CGE1 (GrpE protein homolog), Chlamydomonas reinhardtii

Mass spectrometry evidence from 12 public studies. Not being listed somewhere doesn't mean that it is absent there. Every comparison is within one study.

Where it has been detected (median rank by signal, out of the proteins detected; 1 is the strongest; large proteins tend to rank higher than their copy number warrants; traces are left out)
cultured cells — no. 360 of 1900 (11 studies, middle half 300 to 430)

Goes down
0.2 M NaCl for 18 h vs time-matched control without added NaCl — cultures of Chlamydomonas reinhardtii low-starch strain CC-4325 sta1-1 grown in TAP medium — 1.4-fold (n=2)

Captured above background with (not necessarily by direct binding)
TurboID-CGE1 pull-down vs mCherry-TurboID, both at ambient temperature — streptavidin pull-downs of biotinylated proteins from Chlamydomonas reinhardtii UVM4 cells — quantified only in CGE1 ambient (n=3)
TurboID-CGE1 pull-down vs mCherry-TurboID, both after heat stress at 40 C for 1 h — streptavidin pull-downs of biotinylated proteins from Chlamydomonas reinhardtii UVM4 cells — quantified only in CGE1 heat (n=3)